**Protein content of wild-type mouse colon (rows 1–556 of 10014)**

Whole colon tissue from a wild-type mouse was lysed in detergent buffer, digested with trypsin and measured by label-free data-independent acquisition mass spectrometry. The animal served as the control for a study of mice lacking PCMT1, the enzyme that repairs isoaspartate damage in proteins.

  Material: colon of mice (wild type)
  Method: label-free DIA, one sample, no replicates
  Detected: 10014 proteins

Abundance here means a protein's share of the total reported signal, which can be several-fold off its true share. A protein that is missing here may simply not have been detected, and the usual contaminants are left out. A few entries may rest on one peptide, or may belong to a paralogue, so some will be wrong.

Acta2: 2.2%; Eef1a1: 1.6%; H2ac4/H2ac6/H2ac7/…: 1.2%; H2bc7/H2bc3/H2bc12/…: 1.2%; Actb: 1.1%; H1-3: 0.97%; Alb: 0.78%; Eef1a2: 0.68%; Ppia: 0.59%; Eno1: 0.49%; Tuba1b: 0.48%; H1-5: 0.46%; H1-4: 0.46%; Tubb4b: 0.44%; Calr: 0.4%; Atp5f1b: 0.4%; Atp5f1a: 0.39%; Gapdh: 0.38%; Hsp90ab1: 0.37%.
Rpl7: 0.37%; Cfl1: 0.37%; Eef2: 0.37%; Cnn1: 0.35%; Hbb-b1: 0.34%; Rpl7a: 0.33%; Hba: 0.32%; Rpl4: 0.32%; Ncl: 0.31%; Rps13: 0.29%; Rps8: 0.29%; Vim: 0.28%; Pdia3: 0.28%; Rplp0: 0.28%; Hspa8: 0.28%; Hspd1: 0.27%; Ldha: 0.27%; Flnb: 0.27%; Pgk1: 0.27%.
Des: 0.27%; Mdh2: 0.26%; Ckb: 0.26%; Prdx1: 0.26%; Tpm3: 0.26%; H4c1: 0.25%; Rplp1: 0.24%; Flna: 0.24%; Pfn1: 0.24%; Rpsa: 0.24%; Myl6b: 0.23%; Rpl23a: 0.23%; Slc25a5: 0.22%; Tpm1: 0.22%; Hspa5: 0.22%; Rps2: 0.22%; Dstn: 0.22%; Rps9: 0.22%; P4hb: 0.21%.
Hspe1: 0.21%; Eif4a1: 0.21%; Tpi1: 0.21%; Rps12: 0.21%; Rpl27a: 0.21%; Rps19: 0.2%; Hnrnpa3: 0.2%; Rack1: 0.2%; Rps3: 0.2%; Eef1d: 0.19%; Ywhaz: 0.19%; Rpl26: 0.19%; Rps16: 0.19%; Tkt: 0.18%; Tubb5: 0.18%; Anxa5: 0.18%; Rps11: 0.18%; Rpl12: 0.18%; Rplp2: 0.18%.
Rps4x: 0.17%; Gsto1: 0.17%; Rdx: 0.17%; Mylk: 0.16%; Tubb2a: 0.16%; Fau: 0.16%; Tagln2: 0.16%; Rps25: 0.16%; Rpl35: 0.16%; Anxa2: 0.16%; Rpl13: 0.15%; Tagln: 0.15%; Tpm2: 0.15%; Hnrnpa2b1: 0.15%; Rps6: 0.15%; Rps3a: 0.15%; Eef1g: 0.15%; Hint1: 0.15%; Anxa4: 0.15%.
Crtam: 0.15%; Rpl14: 0.15%; S100a6: 0.15%; Hnrnpab: 0.15%; Psme1: 0.14%; Rpl38: 0.14%; Rps28: 0.14%; Calm1/Calm2/Calm3: 0.14%; Hsp90b1: 0.14%; Rps18: 0.14%; Rpl31: 0.14%; Eif5a: 0.14%; Tpt1: 0.14%; Vcl: 0.14%; Iqsec2: 0.14%; Ppib: 0.13%; Arf1: 0.13%; Sod1: 0.13%; Rps20: 0.13%.
Myo15a: 0.13%; Rps21: 0.13%; Rps15a: 0.13%; Rps26: 0.13%; Anxa6: 0.13%; Rps14: 0.13%; Ckmt1: 0.13%; Hsp90aa1: 0.13%; Gstp1: 0.13%; Krt8: 0.13%; Srsf3: 0.12%; Rpl39: 0.12%; Npm1: 0.12%; Rpl3: 0.12%; Rpl10a: 0.12%; Cs: 0.12%; Cox5b: 0.12%; Rttn: 0.12%; S100a11: 0.12%.
Rpl18: 0.12%; Rpl17: 0.12%; Ido1: 0.11%; Taldo1: 0.11%; Wars1: 0.11%; Vcp: 0.11%; Cdk1: 0.11%; Lgals3: 0.11%; Rpl6: 0.11%; Krt19: 0.11%; Cox6a1: 0.11%; Atp5pd: 0.11%; Pdia6: 0.11%; Mif: 0.11%; Arhgdia: 0.11%; Ddx17: 0.11%; Eno2: 0.11%; Clic1: 0.11%; Itgb1: 0.11%.
Idh1: 0.11%; Rab7a: 0.11%; Pgd: 0.11%; Hspa9: 0.1%; Rpl8: 0.1%; Rac3: 0.1%; Tuba3a: 0.1%; Ran: 0.1%; Cltc: 0.1%; Pgam1: 0.1%; Pabpc1: 0.1%; Rpl35a: 0.1%; Csrp1: 0.099%; Rpl13a: 0.099%; Myl6: 0.097%; Tpm4: 0.097%; Gmds: 0.097%; Rpl5: 0.096%; Cox5a: 0.095%.
Tagln3: 0.095%; Rpl22: 0.095%; Idh3a: 0.094%; H1-1: 0.093%; Cct6a: 0.093%; Hnrnpc: 0.092%; Rps17: 0.092%; Aldh2: 0.092%; Eef1b: 0.091%; Rpl32: 0.091%; Pcbp2: 0.09%; Pkm: 0.09%; Pdcd6ip: 0.089%; Pebp1: 0.089%; Psma1: 0.089%; Sumo3: 0.089%; Txn: 0.088%; Psmb7: 0.087%; Rpl18a: 0.086%.
Prdx6: 0.086%; Hnrnpk: 0.085%; Ywhaq: 0.085%; Atp1a2: 0.085%; Hnrnpm: 0.085%; Ly6a: 0.084%; Prdx5: 0.084%; Rpl23: 0.084%; Lap3: 0.083%; Rpl36: 0.083%; Tln1: 0.083%; Nans: 0.083%; Cox7a2: 0.083%; Pycard: 0.083%; Lman1: 0.082%; Nme2: 0.082%; Tf: 0.081%; Rhoc: 0.081%; H2-D1: 0.08%.
Anp32a: 0.08%; Hnrnpu: 0.08%; Cyc1: 0.08%; Rps7: 0.08%; Arf4: 0.079%; Atp5f1c: 0.079%; Rps27a: 0.079%; Vdac2: 0.079%; Srsf2: 0.079%; Canx: 0.079%; Lmna: 0.079%; Spef2: 0.079%; Ddx5: 0.078%; Gfpt2: 0.078%; Txndc5: 0.078%; Ssr1: 0.078%; Ptges3: 0.078%; Dpysl2: 0.078%; Naca: 0.077%.
Vapb: 0.077%; Atp1a1: 0.077%; Cavin1: 0.077%; Rpl21: 0.077%; Ddx3x: 0.077%; Rpl24: 0.077%; Psma5: 0.076%; Pa2g4: 0.076%; Ywhae: 0.076%; Eftud2: 0.076%; Ddost: 0.075%; Cox4i1: 0.075%; Pdia4: 0.075%; Atp5mf: 0.075%; Ube2n: 0.074%; Rpl27: 0.074%; Anxa1: 0.074%; Tmsb10: 0.074%; Phb1: 0.074%.
Pklr: 0.074%; Uqcrc1: 0.074%; Phb2: 0.073%; Prdx2: 0.073%; Rpn1: 0.073%; Crip1: 0.073%; Ybx1: 0.072%; Nars1: 0.072%; Stip1: 0.071%; Myh11: 0.071%; Pdlim3: 0.071%; Arpc4: 0.071%; Ndufa4: 0.071%; Tcp1: 0.071%; Lgals1: 0.071%; Serpinh1: 0.07%; Rbbp7: 0.07%; Psme2: 0.069%; Ddx39a: 0.069%.
Gpx2: 0.069%; Actn1: 0.068%; Pdxdc1: 0.068%; Cct5: 0.068%; Tubb1: 0.068%; Uqcrfs1: 0.068%; Pygb: 0.067%; Arcn1: 0.067%; Ak2: 0.066%; Cct3: 0.066%; Apoa5: 0.066%; Tgtp2/Tgtp1: 0.066%; Oat: 0.066%; Gnb2: 0.065%; Hk2: 0.065%; Mtco2: 0.065%; Rps10: 0.064%; Ctnna1: 0.064%; Atox1: 0.064%.
Gne: 0.064%; Cct7: 0.063%; Rap1a: 0.063%; Rpl19: 0.063%; Cmpk1: 0.063%; Uba1: 0.063%; Gdi2: 0.062%; Nme1: 0.062%; Trim62: 0.062%; Cct8: 0.062%; Anxa3: 0.062%; Atp5f1d: 0.062%; Rpl34: 0.062%; Ube2l3: 0.061%; Ahcy: 0.061%; Srsf1: 0.061%; Lgals4: 0.061%; Kars1: 0.061%; Rrbp1: 0.061%.
Ehd2: 0.061%; Tmed9: 0.06%; Tufm: 0.06%; Acot7: 0.06%; Vdac1: 0.059%; Hmgb1: 0.059%; Stat1: 0.059%; Cycs: 0.059%; St13: 0.059%; Rab11b: 0.059%; S100a9: 0.058%; Ppa1: 0.058%; Prdx3: 0.058%; Acly: 0.058%; Rps5: 0.057%; Uqcr10: 0.057%; G3bp1: 0.057%; Afg2a: 0.057%; Wdr1: 0.056%.
Pgam2: 0.056%; Ca1: 0.056%; Rab1a: 0.056%; Iqgap1: 0.056%; Ssb: 0.056%; Ugp2: 0.056%; Vars1: 0.055%; Nucb1: 0.055%; Capza2: 0.055%; Lmnb1: 0.054%; Eif2s2: 0.054%; Snrpd2: 0.054%; Aco2: 0.054%; Psma6: 0.054%; Lrrc59: 0.054%; Stt3a: 0.053%; Hnrnpa1: 0.053%; Hmgb2: 0.053%; Psma4: 0.053%.
Serpinb1a: 0.053%; Prkcsh: 0.053%; H1-0: 0.053%; Ethe1: 0.053%; Copa: 0.053%; Cav1: 0.052%; Ywhah: 0.052%; Atp5mk: 0.052%; Syncrip: 0.051%; Gpi: 0.051%; Ddx21: 0.051%; Fasn: 0.051%; Pcbp1: 0.051%; Psma2: 0.051%; Nono: 0.05%; Atic: 0.05%; Lcp1: 0.05%; Mybbp1a: 0.05%; Got2: 0.05%.
Ppp2r1a: 0.05%; Cap1: 0.05%; Ogdh: 0.05%; Vil1: 0.05%; Tuba4a: 0.049%; Eif4h: 0.049%; Akr1c13: 0.049%; Ppp1cb: 0.049%; Sars1: 0.049%; Ezr: 0.049%; Mrpl51: 0.049%; Api5: 0.049%; Epcam: 0.049%; Rps15: 0.048%; Tpd52: 0.048%; Sptan1: 0.048%; Hnrnpd: 0.048%; Pdcd6: 0.048%; Hnrnph1: 0.048%.
Elob: 0.048%; Sh3d21: 0.048%; Fam3d: 0.048%; Acads: 0.048%; Manf: 0.048%; Fkbp1a: 0.047%; Psmc3: 0.047%; Rpl9: 0.047%; Vat1: 0.047%; Rps27l: 0.047%; S100a8: 0.047%; Hpx: 0.047%; Pmm2: 0.047%; Hyou1: 0.047%; Srsf4: 0.046%; Psma3: 0.046%; Cnn3: 0.046%; Khsrp: 0.046%; Sdhb: 0.046%.
Cyb5r3: 0.046%; Kpnb1: 0.045%; Esd: 0.045%; Rps29: 0.045%; Carhsp1: 0.045%; Golm1: 0.045%; Banp: 0.045%; Slc25a4: 0.045%; Mvp: 0.045%; Mapre1: 0.045%; Etfa: 0.045%; Nap1l1: 0.045%; Mat2a: 0.045%; Tars1: 0.044%; Clic4: 0.044%; Vps35: 0.044%; Pgm5: 0.044%; Copg1: 0.044%; Suclg2: 0.044%.
Sri: 0.044%; Arpc2: 0.044%; Hnrnpl: 0.044%; Pcna: 0.044%; Gsr: 0.044%; Rpl10: 0.044%; Dld: 0.044%; Atp1b1: 0.043%; Hsd17b4: 0.043%; Ndufs4: 0.043%; Calu: 0.043%; Tanc2: 0.043%; Capzb: 0.043%; Psap: 0.043%; Lman2: 0.043%; Eif5: 0.043%; B2m: 0.042%; Ca2: 0.042%; Myl9: 0.042%.
Impdh2: 0.042%; Sqor: 0.042%; Phgdh: 0.042%; Hdgf: 0.042%; Atp5po: 0.042%; Set: 0.042%; Fabp4: 0.042%; Snd1: 0.042%; Psmc2: 0.041%; Cct2: 0.041%; Acadl: 0.041%; Sec61b: 0.041%; Srsf7: 0.041%; Iigp1: 0.041%; Suclg1: 0.04%; Ipo7: 0.04%; Ipo5: 0.04%; Postn: 0.04%; Rps27: 0.04%.
Pdlim7: 0.04%; Cct4: 0.04%; Hspa4: 0.04%; Ap1b1: 0.04%; Irgm1: 0.04%; Glrx3: 0.04%; Eif4g1: 0.039%; S100a10: 0.039%; Ilk: 0.039%; Rtcb: 0.039%; Adh1: 0.039%; H3-5/H3-3a: 0.039%; Caprin1: 0.039%; Copb1: 0.039%; Actr2: 0.039%; Blmh: 0.039%; Park7: 0.038%; Tardbp: 0.038%; Fkbp4: 0.038%.
Aldoa: 0.038%; Rnh1: 0.038%; Myl12b: 0.038%; Cbr1: 0.038%; Gsn: 0.038%; Actr3: 0.038%; Myh14: 0.038%; Cstb: 0.038%; Cacybp: 0.038%; Arl1: 0.038%; Aldh1a1: 0.038%; Psma7: 0.038%; Ckmt2: 0.038%; Sar1b: 0.037%; Hsph1: 0.037%; Sucla2: 0.037%; Adh5: 0.037%; Cbr3: 0.037%; Ufm1: 0.037%.
Psmd11: 0.037%; Gstm3: 0.037%; Ube2i: 0.037%; Spcs1: 0.037%; Fdps: 0.037%; Arf5: 0.037%; Gpa33: 0.037%; Msn: 0.037%; Ugt1a7: 0.037%; Hnrnpul2: 0.037%; Lum: 0.036%; Ywhab: 0.036%; Slc25a3: 0.036%; Mapk1: 0.036%; Sec61g: 0.036%; Psmb6: 0.036%; Rab10: 0.036%; Apoa1: 0.036%; Lpp: 0.036%.
Mlec: 0.036%; Eif3b: 0.036%; Eif1: 0.036%; Rars1: 0.036%; Psmb3: 0.036%; Nampt: 0.036%; Serbp1: 0.036%; Snx1: 0.036%; Adk: 0.036%; Erp44: 0.035%; Abracl: 0.035%; Srsf5: 0.035%; Hadha: 0.035%; Dhx9: 0.035%; Cox6b1: 0.035%; Rpl29: 0.035%; Denr: 0.035%; Psmc6: 0.035%; Pgm2: 0.035%.
Ddx39b: 0.035%; Eif3i: 0.035%; Psmd6: 0.035%; Cttn: 0.035%; Psmd13: 0.035%; Pgls: 0.035%; Akr1b1: 0.035%; Tmco1: 0.035%; Anxa11: 0.035%; Samhd1: 0.035%; Foxred1: 0.035%; Rps24: 0.035%; Eif3g: 0.034%; Cand1: 0.034%; Dbi: 0.034%; Akr1b8: 0.034%; Rangap1: 0.034%; Psmc1: 0.034%; Atp5me: 0.034%.
Eif3m: 0.034%; U2af2: 0.034%; Dpysl3: 0.034%; Rpn2: 0.034%; Eif4e: 0.034%.

Smooth muscle proteins such as aortic-type actin, calponin-1 and desmin rank high, reflecting the muscular wall of the colon, alongside translation factors, histones and ribosomal proteins. Hemoglobin and albumin come from blood and plasma retained in the tissue.